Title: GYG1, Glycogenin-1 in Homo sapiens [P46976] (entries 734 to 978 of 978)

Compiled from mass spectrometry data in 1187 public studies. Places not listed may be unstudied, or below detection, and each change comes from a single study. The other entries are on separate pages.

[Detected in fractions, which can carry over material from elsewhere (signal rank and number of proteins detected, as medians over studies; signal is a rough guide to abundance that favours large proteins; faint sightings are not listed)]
- spinal cord, synaptoneurosomes; rank 840 of 5500 (1 study)
- lung, soluble fraction; rank 540 of 2300 (1 study)
- appendix, lysosome-enriched fraction; rank 540 of 2100 (1 study)
- engineered vascular tissue, soluble extract; rank 1100 of 8100 (1 study)
- H1299 cells, nuclear inclusions; rank 780 of 3300 (1 study)
- pancreatic ductal adenocarcinoma cells, secretome; rank 760 of 3100 (1 study)
- ASC52telo cells, extracellular vesicles; rank 840 of 3700 (1 study)
- PANC-1 cells, culture medium; rank 760 of 2800 (1 study)
- myotubes, culture medium; rank 720 of 2500 (1 study)
- virions (Human betaherpesvirus 5 with Homo sapiens); rank 770 of 2800 (1 study)
- fibroblasts, cytosol (Homo sapiens with Murine respirovirus); rank 1200 of 5900 (1 study)
- PC-3 cells, extracellular vesicles; rank 940 of 3600 (1 study)
- IMR-90 cells, soluble fraction; rank 1300 of 7100 (1 study)
- pancreatic cancer cell lines, culture medium; rank 1000 of 4100 (1 study)
- HUVEC, culture medium; rank 900 of 3100 (1 study)
- fibroblasts, organelles; rank 1400 of 6700 (1 study)
- A549 cells, early endosomes (Homo sapiens with Influenza A virus); rank 1500 of 7400 (1 study)
- cancer-associated fibroblasts, culture medium; rank 1200 of 4100 (1 study)
- retina, lysis buffer extract; rank 1200 of 4400 (1 study)
- SW480 cells, culture medium; rank 1400 of 5100 (1 study)
- Huh7 cells, cytoplasm; rank 1500 of 5700 (1 study)
- fibroblasts, organelles (Homo sapiens with Murine respirovirus); rank 1800 of 6700 (1 study)

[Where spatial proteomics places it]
- cytoplasm; MRC-5 cells, fibroblasts
- cytosol; NCI-H2009 cells, HFFF2 cells, HEK293 cells

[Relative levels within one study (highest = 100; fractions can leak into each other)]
- HBMEC/ciB cells crude membranes 100, HBMEC/ciB cells plasma membrane 69, hCMEC/D3 cells crude membranes 13, hCMEC/D3 cells plasma membrane 12
- HCC38 cells 100, MCF7 cells 70, T47D cells 68, HCC1419 cells 64, down to MDA-MB-157 cells 53
- HCC1937 cells 100, BT-549 cells 67, HCC2157 cells 61, HCC1599 cells 58, down to SUM185PE cells 35
- Kupffer cells 100, hepatic stellate cells 62, liver sinusoidal endothelial cells 30, hepatocytes 4
- foreskin fibroblasts 100, embryoid bodies 70, embryonic stem cells 57
- foreskin fibroblasts 100, embryoid bodies 65, embryonic stem cells 52
- PL-21 cells 100, SKM-1 cells 81, OCI-AML5 cells 71, KG-1a cells 65, down to HL-60 cells 13
- SK-MEL-1 cells 100, A375 cells 70, SK-MEL-3 cells 70, SH-4 cells 66, down to RPMI-7951 cells 50
- TALL-104 cells 100, HPB-ALL cells 35, MN-60 cells 29, TANOUE cells 28, down to MOLT-3 cells 7
- TT cells 100, SU.86.86 cells 85, KYSE-270 cells 56, COR-L24 cells 11
- CAL-33 cells 100, HEK293T cells 45, SK-N-AS cells 41, Jurkat cells 29
- stromal vascular fraction 100, white adipose tissue 57, adipocytes 40
- Huh7 cells 100, SNU-387 cells 67, PH5CH hepatocytes 59, PLC/PRF/5 cells 58, down to HLF cells 17
- BLM cells 100, SK-MEL-2 cells 94, A431 cells 90, MCF7 cells 79, down to K562 cells 27
- MM.1S cells extracellular vesicles 100, U266 cells extracellular vesicles 45, H929 cells extracellular vesicles 12
- PANC-1 cells 100, MIA PaCa-2 cells 28, SW1990 cells 25, Panc 10.05 cells 19, down to AsPC-1 cells 4
- Huh7 cells 100, PH5CH-LTm cells 87, PH5CM-LTb1 cells 81, SNU-387 cells 66, down to HLF cells 17
- GIN31 cells membranes 100, astrocytes membranes 90, GIN8 cells membranes 52, GIN28 cells membranes 49
- NIH:OVCAR-3 cells 100, OVSAHO cells 97, ES-2 cells 89, KURAMOCHI cells 75, down to A2780 cells 40
- fractions of neural stem cells: cytosol 100, whole 67, nucleus 30
- NOMO-1 cells 100, MOLM-16 cells 23, K562 cells 5
- BT-549 cells 100, MDA-MB-231 cells 29, MCF10A cells 26
- fractions of HEK293T cells: microsomes 100, REEP5-positive ER membrane vesicles 56, whole 22
- fractions of HEK293T cells: SEC61b-positive ER membrane vesicles 100, microsomes 86, whole 9
- fractions of aorta: whole extract 100, anion exchange late peak 10, heparin cation exchange peak 6

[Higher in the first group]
- A922500 (DGAT1 inhibitor, 72 h) vs untreated, in human A375 melanoma cells: 9.1-fold (n=3)
- 3D culture vs 2D adherent culture, control shGFP cells, in human A673 Ewing sarcoma cells: 2.1-fold (n=3)
- doxycycline-induced EWSR1-FLI1 knockdown vs untreated, in human A673 Ewing sarcoma cells with doxycycline-inducible EWSR1-FLI1 shRNA: 1.8-fold (n=3)
- nsp15 H235A EndoU mutant vs wild-type SARS-CoV-2 (72 h), in human stem cell-derived lung alveolar type II epithelial cells: 1.6-fold (n=3)
- Alzheimer's disease vs age-matched controls, in angular gyrus of human brain, sarkosyl-insoluble fraction: 2.1-fold (n=44)
- osteogenic induction for 14 days vs growth medium (day 0), control shRNA cells, in human ASC/TERT1 adipose-derived mesenchymal stem cells carrying a control shRNA vector: 1.6-fold (n=3)
- 24 h after induction vs uninduced, both DMSO vehicle, in chromatin fraction of human BLaER1 cells: 2.3-fold (n=3)
- c9+FTLD-TDP vs healthy control, in brain tissue from human donors: 1.8-fold (n=10)
- paraquat (100 µM, 24 h) vs untreated, in primary human brain microvascular endothelial cells: 4.7-fold (n=3)
- BT-549 triple-negative breast cancer cells vs non-tumorigenic MCF-10A cells, in human BT-549 breast cancer cells vs human MCF-10A breast epithelial cells: 3.9-fold (n=9)
- SARS-CoV-2 infection (24 h) vs mock, in human Calu-3 cells: 2.1-fold (n=3)
- ancestral SARS-CoV-2 (7 days) vs UV-inactivated ancestral virus, in human Calu-3 lung adenocarcinoma cells: 1.3-fold (n=3)
- ancestral SARS-CoV-2 (7 days) vs not infected, in human Calu-3 lung adenocarcinoma cells: 1.5-fold (n=3)
- hESC-macrophage engraftment vs no macrophages, day 3, in engineered cardiac microtissues from human embryonic stem cell-derived cardiomyocytes and fibroblasts: 1.6-fold (n=7)
- tazemetostat vs DMSO, wild-type HIV-1 infection, in human CD4+ T cells infected in vitro with wild-type HIV-1: 1.8-fold (n=6)
- day 43 vs day 0 of differentiation, in human cerebral organoids derived from stem cells: 1.6-fold (n=4)
- day 70 vs day 0 of differentiation, in human cerebral organoids derived from stem cells: 2.2-fold (n=4)
- day 120 vs day 0 of differentiation, in human cerebral organoids derived from stem cells: 3.3-fold (n=4)
- cysteine vs untreated, in human cultured cells: 2-fold (n=3)
- conversion into adipocyte-like cells vs non-converted fibroblasts, in normal human dermal fibroblasts cultured in vitro: 1.9-fold (n=6)
- Sendai virus infection vs uninfected, in subcellular fractions of human fibroblast cells: 1.8-fold (n=3)
- Sendai virus (8 h) vs uninfected, in human fibroblast cells: 1.5-fold (n=2)
- cerebral amyloid angiopathy vs non-demented controls (Braak 0-3), in frontal cortex tissue homogenates from human donors: 1.5-fold (n=5)
- MLN4924 vs DMSO in complete medium, in human HEK293T cells: 1.9-fold (n=4)
- MLN4924 vs DMSO in cysteine-free medium, in human HEK293T cells: 3.3-fold (n=4)
- cysteine-free vs cysteine-containing medium, non-targeting siRNA, in human HEK293T cells: 1.9-fold (n=3)
- cysteine-free vs cysteine-containing medium, LRRC58 siRNA, in human HEK293T cells: 2.6-fold (n=3)
- 5 µM tebufenpyrad vs DMSO control, 24 h, in differentiated human HepaRG liver cells: 1.9-fold (n=3)
- 10 µM tebufenpyrad vs DMSO control, 24 h, in differentiated human HepaRG liver cells: 1.7-fold (n=3)
- low-dose deoxynivalenol vs DMSO vehicle, in differentiated human HepaRG hepatocyte-like cells: 1.9-fold (n=4)
- middle-dose deoxynivalenol vs DMSO vehicle, in differentiated human HepaRG hepatocyte-like cells: 2-fold (n=4)
- high-dose deoxynivalenol vs DMSO vehicle, in differentiated human HepaRG hepatocyte-like cells: 1.8-fold (n=4)
- vaccinia virus 8 h vs 18 h mock, in human HFFF-TERT fibroblasts: 1.4-fold (n=3)
- vaccinia virus infection (18 h) vs mock, in human HFFF-TERT fibroblasts, cell-surface glycoprotein enrichment: 1.6-fold (n=2)
- MVA infection (12 h) vs mock-infected, in human HFFF-TERT telomerase-immortalised foreskin fibroblasts: 1.3-fold (n=2)
- MVA infection (18 h) vs mock-infected, in human HFFF-TERT telomerase-immortalised foreskin fibroblasts: 1.4-fold (n=2)
- MVA infection with cytosine arabinoside (18 h) vs mock-infected, in human HFFF-TERT telomerase-immortalised foreskin fibroblasts: 1.3-fold (n=2)
- 25 µM mitragynine (24 h) vs DMSO vehicle, in human HT-29 colorectal adenocarcinoma cells: 1.9-fold (n=5)
- MERS-CoV infection (24 h) vs mock, in human Huh7 hepatoma cells: 2.2-fold (n=3)
- day 7 vs day 0 of differentiation, in human imBMEP-A immortalized bone marrow erythroid progenitor cells: 2.2-fold (n=8)
- differentiation time point 10 vs time point 1, in human iPSC-derived NGN2-induced glutamatergic neurons: 2.5-fold (n=2)
- day 1 vs day 0 of neuronal differentiation, in H9 human embryonic stem cells differentiating into induced neurons by NGN2 induction: 1.5-fold (n=2)
- day 2 vs day 0 of neuronal differentiation, in H9 human embryonic stem cells differentiating into induced neurons by NGN2 induction: 1.5-fold (n=2)
- day 4 vs day 0 of neuronal differentiation, in H9 human embryonic stem cells differentiating into induced neurons by NGN2 induction: 1.4-fold (n=2)
- day 6 vs day 0 of neuronal differentiation, in H9 human embryonic stem cells differentiating into induced neurons by NGN2 induction: 1.4-fold (n=2); this study has 3 more such comparisons
- ATG12 knockout vs wild type, in human H9 embryonic stem cell-derived induced neurons at day 20 of differentiation: 1.4-fold (n=4)
- day 7 of neuronal induction vs undifferentiated iPSCs, in human iPSC-derived cells carrying doxycycline-inducible NGN2, cultured feeder-free: 1.7-fold (n=3)
- day 60 vs day 5 of maturation, wild type, in human iPSC-derived cardiomyocytes: 7.2-fold (n=3)
- day 60 vs day 5 of maturation, cTnC D65A mutant, in human iPSC-derived cardiomyocytes: 23-fold (n=3)
- iPSC-derived endothelial cells (day 21) vs undifferentiated iPSCs, in human iPSC-derived endothelial cells vs human induced pluripotent stem cells: 2.9-fold (n=3)
- day 17 of differentiation vs day 0, in human induced pluripotent stem cells differentiated into keratinocytes in culture: 6-fold (n=5)
- differentiation day 4 (96 h) vs proliferating myoblasts (day -1), in immortalized human KM155C25 skeletal muscle satellite cells: 1.6-fold (n=3)
- lymphocyte-rich hepatocellular carcinoma vs adjacent normal tissue, in formalin-fixed paraffin-embedded liver tissue from patients with hepatocellular carcinoma: 1.5-fold (n=13)
- tamoxifen-resistant (TAMR) vs parental, both serum-starved and unstimulated, in human MCF7 breast cancer cells: 1.5-fold (n=3)
- cisplatin-resistant vs cisplatin-sensitive, in human MDA-MB-231 triple-negative breast cancer cells: 1.5-fold (n=3)
- palbociclib (7 days) vs DMSO, in serum-containing medium, in human MDA-MB-231 breast cancer cells: 1.4-fold (n=2)
- palbociclib (7 days) vs DMSO, serum-free medium for the last 24 h, in human MDA-MB-231 breast cancer cells: 1.4-fold (n=3)
- formalin-fixed paraffin-embedded vs fresh frozen preservation, in WHO grade I meningioma tumour tissue from patients: 2.6-fold (n=8)
- E14 (1 µM, 18 h) vs DMSO, in human MM.1S multiple myeloma cells: 1.7-fold (n=4)
- 100 nM crenolanib vs DMSO control, in extracellular vesicles secreted by human MOLM-14 acute myeloid leukemia cells: 1.4-fold (n=3)
- 10 nM crenolanib plus 50 nM HPI-1 vs DMSO control, in extracellular vesicles secreted by human MOLM-14 acute myeloid leukemia cells: 1.4-fold (n=3)
- day 10 vs day 1 of differentiation, without IGF1, in primary human myotubes differentiated in culture from skeletal muscle myoblasts in serum-free medium: 1.9-fold (n=4)
- day 10 vs day 1 of differentiation, with IGF1, in primary human myotubes differentiated in culture from skeletal muscle myoblasts in serum-free medium: 2.4-fold (n=4)
- day 8 vs day 0 of neuronal induction, 2D culture, in human ReNcell neural stem cells differentiated into neurons: 2-fold (n=2)
- day 18 vs day 0 of neuronal induction, 2D culture, in human ReNcell neural stem cells differentiated into neurons: 1.5-fold (n=2)
- day 3 vs day 0 of neuronal induction, 3D culture, in human ReNcell neural stem cells differentiated into neurons: 2.1-fold (n=2)
- day 8 vs day 0 of neuronal induction, 3D culture, in human ReNcell neural stem cells differentiated into neurons: 2.1-fold (n=2)
- day 18 vs day 0 of neuronal induction, 3D culture, in human ReNcell neural stem cells differentiated into neurons: 2.3-fold (n=2)
- 10 µM TBBPA vs DMSO (8 days), in in vitro differentiated human SGBS adipocytes: 1.5-fold (n=4)
- differentiated vs undifferentiated, wild type, in human SH-SY5Y neuroblastoma cells: 1.6-fold (n=3)
- heterozygous USP7 knockout vs wild type, undifferentiated, in human SH-SY5Y neuroblastoma cells: 1.7-fold (n=3)
- FT671 vs DMSO, undifferentiated, in human SH-SY5Y neuroblastoma cells: 2.9-fold (n=3)
- differentiation for 10 days vs undifferentiated, wild type, in human SH-SY5Y neuroblastoma cells: 2.7-fold (n=3)
- periprosthetic joint infection vs non-infectious arthroplasty failure, in sonicate fluid from arthroplasty components removed at revision surgery from people: 4-fold (n=24)
- semantic dementia vs non-demented controls, in laser-microdissected grey matter of temporal cortex from human post-mortem brain: 1.8-fold (n=22)
- early-onset Alzheimer's disease vs age-matched cognitively unimpaired younger controls, in post-mortem middle temporal lobe grey matter from human donors: 2.4-fold (n=11)
- late-onset Alzheimer's disease vs age-matched cognitively unimpaired older controls, in post-mortem middle temporal lobe grey matter from human donors: 1.6-fold (n=31)
- Semliki Forest virus infection vs mock, in human THP-1 cells: 1.6-fold (n=4)
- laminar shear stress vs static, in human umbilical vein endothelial cells (HUVEC) cultured under flow or static conditions: 1.6-fold (n=4)
- laminar vs oscillatory shear stress, in human umbilical vein endothelial cells (HUVEC) cultured under flow or static conditions: 1.6-fold (n=4)
- MS chronic inactive lesion vs control white matter, in laser-microdissected formalin-fixed post-mortem human brain tissue: 3.7-fold (n=3)

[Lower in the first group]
- triciribine (6 h) vs DMSO (6 h), in human ALL-SIL T-cell acute lymphoblastic leukemia cells: 1.4-fold (n=4)
- term vs second trimester gestation, in extracellular vesicles isolated from human amniotic fluid: 2.1-fold (n=6)
- EBV infection (4 days) vs uninfected, in primary B cells isolated from human peripheral blood and cultured: 1.4-fold (n=3)
- EBV infection (7 days) vs uninfected, in primary B cells isolated from human peripheral blood and cultured: 1.4-fold (n=3)
- adipogenic differentiation (14 days) vs undifferentiated, in human bone marrow-derived mesenchymal stromal cells expanded in culture: 2.3-fold (n=5)
- development group (neonates and infants) vs children and adults, in brain microvessels isolated from post-mortem human cortex: 3.6-fold (n=10)
- primary colorectal cancer tumour vs normal colon tissue, in formalin-fixed paraffin-embedded tissue from colorectal cancer patients: 2.2-fold (n=16)
- Torin plus ATR inhibitor vs Torin alone, in cultured human cells (FamB set): 1.9-fold (n=4)
- FBL knockdown vs scrambled control, 96 h, in cultured human cells: 1.3-fold (n=3)
- E326K GCase overexpression vs empty vector, in human Flp-In T-REx HEK293 cells inducibly expressing V5-FLAG-tagged GCase or empty vector: 1.4-fold (n=2)
- L444P GCase overexpression vs empty vector, in human Flp-In T-REx HEK293 cells inducibly expressing V5-FLAG-tagged GCase or empty vector: 2.1-fold (n=2)
- cPDS vs untreated, in human HEK293T cells: 1.6-fold (n=5)
- 10-fold excess cysteine vs complete medium (24 h), in human HEK293T cells: 4.5-fold (n=4)
- MG132 vs DMSO in complete medium, in human HEK293T cells: 1.8-fold (n=4)
- MG132 vs DMSO in cysteine-free medium, in human HEK293T cells: 2.7-fold (n=4)
- 14 days on 2D polystyrene vs day 0, in CD34-positive hematopoietic stem cells from mobilized peripheral blood of healthy donors, expanded in vitro: 1.6-fold (n=4)
- day 11 vs day 7 of culture, in human hematopoietic stem cells cultured ex vivo: 1.7-fold (n=4)
- poliovirus (4 h) vs mock, in polysomes isolated from human Huh7 cells: 2-fold (n=3)
- replicative senescent vs proliferative, in NP-40-soluble fraction of human IMR90 lung fibroblasts: 2.4-fold (n=4)
- replicative senescent vs proliferative, both ATP-supplemented, in NP-40-soluble fraction of human IMR90 lung fibroblasts: 2.1-fold (n=4)
- DMAG-17 (3 days) vs untreated, in proliferative early-passage human IMR90 lung fibroblasts: 1.9-fold (n=3)
- iPSC 201B7 vs parental dermal fibroblasts, in human induced pluripotent stem cells 201B7 vs human dermal fibroblasts HDF1388 in culture: 28-fold (n=3)
- aneurysm tissue without thrombus vs control aorta, in infrarenal abdominal aorta tissue from human adults: 5.6-fold (n=5)
- passage 0 vs day 17 of differentiation, in human induced pluripotent stem cells differentiated into keratinocytes in culture: 3.3-fold (n=5)
- day 3 vs day 0 of doxycycline-induced NGN3 differentiation, in human NGN3-inducible iPSC-derived neurons (NGN3m line) differentiated in culture: 2-fold (n=3)
- day 5 vs day 0 of doxycycline-induced NGN3 differentiation, in human NGN3-inducible iPSC-derived neurons (NGN3m line) differentiated in culture: 1.9-fold (n=3)
- day 11 of differentiation vs day 0 iPSCs, in human Ff-I01 iPSCs differentiated into hepatocyte-like cells in 2D culture: 1.5-fold (n=3)
- day 13 of differentiation vs day 0 iPSCs, in human Ff-I01 iPSCs differentiated into hepatocyte-like cells in 2D culture: 1.7-fold (n=3)
- PMA vs untreated, in SNORD127-inactivated cells, in human K562 cells with SNORD127 gene inactivated: 1.6-fold (n=3)
- MALAT1 knockdown vs negative control, in human LM3 hepatocellular carcinoma cells: 1.7-fold (n=3)
- day 15 of differentiation vs day 0, wild type, in human LUHMES cells differentiated towards neurons in culture: 1.6-fold (n=3)
- lung adenocarcinoma vs matched adjacent normal lung, in surgically resected lung tissue from lung adenocarcinoma patients: 2.2-fold (n=22)
- TGF-β1 (10 days) vs untreated, in human MCF10A cells: 1.5-fold (n=2)
- radioresistant OE33R vs parental radiosensitive OE33P, in human OE33 oesophageal adenocarcinoma cells: 1.7-fold (n=4)
- 5 uM brequinar (24 h) vs DMSO, in human PaTu-8902 pancreatic cancer cells: 1.4-fold (n=3)
- 500 nM brequinar (7 days) vs DMSO, in human PaTu-8902 pancreatic cancer cells: 2.2-fold (n=3)
- 5 uM brequinar (7 days) vs DMSO, in human PaTu-8902 pancreatic cancer cells: 1.8-fold (n=3)
- 500 nM brequinar (24 h) vs DMSO, in human PaTu-8988T pancreatic cancer cells: 1.6-fold (n=3)
- 5 uM brequinar (24 h) vs DMSO, in human PaTu-8988T pancreatic cancer cells: 1.6-fold (n=3)
- PC3 prostate cancer cells vs benign RWPE-1 cells, both in MEM, in human PC3 prostate cancer cells vs human RWPE-1 benign prostate epithelial cells: 1.5-fold (n=3)
- fragile X syndrome vs control, in neurons differentiated from human pluripotent stem cells: 2.3-fold (n=4)
- 12 h after enzymatic dissociation vs undissociated monolayer, in human induced pluripotent stem cell-derived retinal pigment epithelium monolayers: 1.4-fold (n=3)
- retinoic acid in 10% FBS for 6 days vs undifferentiated, in human SH-SY5Y neuroblastoma cells: 3.4-fold (n=3)
- retinoic acid then retinoic acid plus TPA in 3% FBS for 6 days vs undifferentiated, in human SH-SY5Y neuroblastoma cells: 3.6-fold (n=3)
- 3D culture vs 2D culture, in human SK-HEP-1 hepatocellular carcinoma cells: 1.8-fold (n=4)
- EPEC-1 infection (2 h) vs uninfected, in human SNU-C5 colorectal cancer cells: 1.3-fold (n=2)
- EPEC-1 TirAA infection (2 h) vs uninfected, in human SNU-C5 colorectal cancer cells: 1.3-fold (n=2)
- primary ciliary dyskinesia vs cystic fibrosis before therapy, in sputum of adults and adolescents: 1.5-fold (n=29)
- 4 days vs 0 min of differentiation, in human pluripotent stem cells differentiating into cerebral organoids: 1.8-fold (n=4)
- 8 days vs 0 min of differentiation, in human pluripotent stem cells differentiating into cerebral organoids: 1.5-fold (n=4)
- hypoxia vs normoxia, both at pH 7.4, in human SW1222 colorectal cancer cells: 1.9-fold (n=3)
- hypoxia vs normoxia, both at pH 6.4, in human SW1222 colorectal cancer cells: 1.8-fold (n=3)
- SW620 vs SW480 cells, in human SW620 colorectal adenocarcinoma cells vs human SW480 colorectal adenocarcinoma cells: 2-fold (n=3)
- chronic vs acute stimulation at day 8, in in vitro stimulated primary human T cells: 5.8-fold (n=3)
- reconditioning with whole blood vs decellularized, in tissue-engineered human veins: 1.6-fold (n=15)
- etoposide-resistant WERI-ETOR vs parental WERI-RB1, in human WERI-RB1 retinoblastoma cells: 2.1-fold (n=5)

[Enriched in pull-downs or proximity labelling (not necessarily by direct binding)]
- extracellular vesicles vs conditioned medium, in extracellular vesicles from primary human adipose-derived stem/stromal cells cultured in serum-free medium vs conditioned medium of primary human adipose-derived stem/stromal cells cultured in serum-free medium: quantified only in ASC vesicles (n=3)
- extracellular vesicles vs conditioned medium, in extracellular vesicles from primary human dermal fibroblasts cultured in serum-free medium vs conditioned medium of primary human dermal fibroblasts cultured in serum-free medium: quantified only in DF vesicles (n=3)
- STG-p62 pull-down vs p62 knockout pull-down, in GFP-Trap pull-downs from the membranous fraction of human Hap1 cells: 2.1-fold (n=3)
- PP1alpha pull-down vs GFP alone, in Strep-Tactin pull-downs from human HEK293 Flp-In T-REx cells stably expressing Strep-HA tagged bait proteins: quantified only in PP1alpha bait (n=3)
- APEX2-ULK1 vs APEX2 alone, both with non-targeting siRNA, in APEX2 proximity-labelling streptavidin pull-downs from human HEK293 Flp-In T-REx cells: 5.1-fold (n=3)
- APEX2-ULK1 vs APEX2 alone, both with FIP200 siRNA, in APEX2 proximity-labelling streptavidin pull-downs from human HEK293 Flp-In T-REx cells: 3.6-fold (n=3)
- YAP1 antibody IP in parental cells vs YAP1 antibody IP in YAP1 knockout cells, in endogenous immunopurifications from human HEK293A cells: quantified only in YAP1 IP (n=3)
- 3xFLAG-DIDO3 ΔSPOC pull-down vs empty vector, in anti-FLAG pull-downs from human HEK293T cells transiently transfected with 3xFLAG constructs: quantified only in DIDO3 ΔSPOC (n=3)
- GFP-PP1-NIPP1 pull-down vs GFP alone, in anti-GFP pull-downs from human HEK293T cells: quantified only in GFP-PP1-NIPP1 (n=3)
- EMC1-myc (Bpa variants) pull-down vs empty vector control, in anti-myc pull-downs from human HEK293T cells: 2.7-fold (n=4)
- 673A-MA probe pull-down vs DMSO no-probe control, in streptavidin pull-downs from human cells with doxycycline-induced NRAS Q61R expression after 14 days of senescence induction: 6.8-fold (n=4)
- APEX2-ULK1 wild type vs APEX2 alone, both tethered to mitochondria, in APEX2 proximity-labelling streptavidin pull-downs from human U2OS Flp-In T-REx cells expressing mitochondria-anchored FRB-FIS1: 5.2-fold (n=3)
- APEX2-ULK1-K46I vs APEX2 alone, both tethered to mitochondria, in APEX2 proximity-labelling streptavidin pull-downs from human U2OS Flp-In T-REx cells expressing mitochondria-anchored FRB-FIS1: 3.1-fold (n=3)

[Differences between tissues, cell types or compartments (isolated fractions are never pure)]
- late vs early endosomes, infected without amphotericin B, in Homo sapiens A549 cells: 3.4-fold higher (n=3)
- primary adipocytes vs stromal vascular fraction, in Homo sapiens: 2.5-fold lower (n=7)
- anion exchange late peak vs protein extract, in guanidine-HCl extracts of thoracic aortic aneurysm tissue from patients: 8.9-fold lower (n=4)
- anion exchange early peak vs protein extract, in guanidine-HCl extracts of thoracic aortic aneurysm tissue from patients: 30-fold lower (n=3)
- heparin cation exchange peak vs protein extract, in guanidine-HCl extracts of thoracic aortic aneurysm tissue from patients: 19-fold lower (n=4)
- density fraction 4 (endo-lysosomal-enriched EVs) vs fraction 1 (plasma membrane-enriched EVs), in extracellular vesicles isolated by density gradient from postmortem brain tissue of individuals with Alzheimer's disease: 2.1-fold lower (n=8)
- density fraction 7 (mitochondria-enriched EVs) vs fraction 4 (endo-lysosomal-enriched EVs), in extracellular vesicles isolated by density gradient from postmortem brain tissue of individuals with Alzheimer's disease: 1.5-fold lower (n=8)
- immune-enriched vs tumor-enriched cellular neighborhood, in archival FFPE triple-negative breast cancer tissue, laser-microdissected cellular neighborhoods: 1.5-fold higher (n=4)
- MAIT cells vs non-MAIT CD3+ T cells, in FACS-sorted T cell populations from peripheral blood of healthy adult volunteers: 4.2-fold higher (n=3)
- MAIT cells vs non-MAIT CD8+ T cells, in FACS-sorted T cell populations from peripheral blood of healthy adult volunteers: 3.7-fold higher (n=3)
- nucleus vs cytosol, resting cells, in Homo sapiens CD4+ T cells: 2.7-fold lower (n=3)
- membrane/organelle fraction vs cytosol, resting cells, in Homo sapiens CD4+ T cells: 2.6-fold lower (n=3)
- isolated cerebral vessels vs bulk cortical tissue, in cortical brain tissue of healthy adult humans: 3-fold lower (n=4)
- supermeres vs extracellular vesicle pellet, 3D culture, in conditioned medium of human DiFi colorectal cancer cells: quantified only in EV pellet 3D (n=3)
- foreskin fibroblasts vs H9 embryonic stem cells, in Homo sapiens: 1.8-fold higher (n=3)
- foreskin fibroblasts vs HS980 embryonic stem cells, in Homo sapiens: 1.9-fold higher (n=3)
- nuclear vs cytoplasmic fraction, mock-infected, in Homo sapiens foreskin fibroblasts: 5.2-fold lower (n=3)
- plasma membrane vs crude membrane in HBMEC/ciB cells, in Homo sapiens HBMEC/ciB cells: 1.6-fold lower (n=3)
- HBMEC/ciB vs hCMEC/D3 plasma membrane, in Homo sapiens plasma membrane: 4.8-fold higher (n=3)
- HCT116 vs HCT15 cells, both with BSA vehicle, in Homo sapiens: 2.1-fold higher (n=6)
- nuclear fraction vs cytoplasmic fraction, in Homo sapiens HEK293F cells: quantified only in cytoplasm input (n=4)
- microsomes vs cell lysate, in human HEK293T cells expressing cleavable epitope-tagged REEP5: 4.4-fold higher (n=3)
- microsomes vs cell lysate, in human HEK293T cells expressing cleavable epitope-tagged SEC61b: 8.4-fold higher (n=3)
- hepatic stellate cells vs hepatocytes, in Homo sapiens: 16-fold higher (n=3)
- HepG2 cells vs PH5CH hepatocytes, in Homo sapiens: 1.8-fold lower (n=3)
- HLE cells vs PH5CH hepatocytes, in Homo sapiens: 1.9-fold lower (n=3)
- HUVECs vs iPSCs, in Homo sapiens: 4-fold higher (n=3)
- neurites vs somata, wild-type ZNF804A, in Homo sapiens iPSC-derived cortical neurons: 8.7-fold higher (n=5)
- 100,000 g pellet vs 10,000 g pellet, in extracellular vesicles from conditioned medium of human Jurkat cells: 4.1-fold lower (n=3)
- CD44-negative GLAST-negative oligodendrocyte-like cells vs CD44-positive GLAST-positive astrocyte-like cells, in sorted cells of the IDH1-mutant astrocytoma-derived line LGG275 after growth factor withdrawal: 1.9-fold lower (n=3)
- liver sinusoidal endothelial cells vs hepatocytes, in Homo sapiens: 7.3-fold higher (n=3)
- low-density vs normal-density neutrophils, both from G-CSF-treated donors, in Homo sapiens: 2-fold lower (n=6)
- blood vessels vs alveoli, in laser-microdissected formalin-fixed paraffin-embedded lung sections from people with idiopathic pulmonary fibrosis: 2.7-fold higher (n=3)
- nucleus vs whole cell input, in human neural stem cells: 2.2-fold lower (n=4)
- nucleus vs cytosol, in human neural stem cells: 3.4-fold lower (n=4)
- hSYN1::dTomato+ neurons vs SOX2::EGFP+ progenitors at day 40, in Homo sapiens: 1.4-fold lower (n=3)
- hSYN1::dTomato+ neurons vs SOX2::EGFP+ progenitors at day 60, in Homo sapiens: 1.6-fold lower (n=3)
- hSYN1::dTomato+ neurons vs SOX2::EGFP+ progenitors at day 90, in Homo sapiens: 2.1-fold lower (n=3)
- hSYN1::dTomato+ neurons vs SOX2::EGFP+ progenitors at day 120, in Homo sapiens: 1.7-fold lower (n=3)
- islets vs exocrine tissue, non-pregnant, in Homo sapiens: 1.7-fold higher (n=6)
- stroma vs tumor epithelium, in Homo sapiens: 2.5-fold higher (n=15)
- extracellular vesicles vs whole cell lysate, in Homo sapiens trophectoderm stem cells: 2.1-fold lower (n=6)
- whole adipose tissue vs stromal vascular fraction, in Homo sapiens: 1.6-fold lower (n=7)

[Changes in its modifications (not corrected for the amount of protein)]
- K209 ubiquitylation (GlyGly on lysine) (P46976): atrial fibrillation vs sinus rhythm, in left atrial appendage tissue of patients undergoing cardiac valve surgery: 1.6-fold higher (n=3)
- K27 ubiquitylation (GlyGly on lysine) (P46976): atrial fibrillation vs sinus rhythm, in left atrial appendage tissue of patients undergoing cardiac valve surgery: 1.9-fold higher (n=3)
- S337 phosphorylation (P46976): vvDD-IL2 vaccinia virus infection vs mock, in human PANC-1 pancreatic carcinoma cells: 1.3-fold higher (n=4)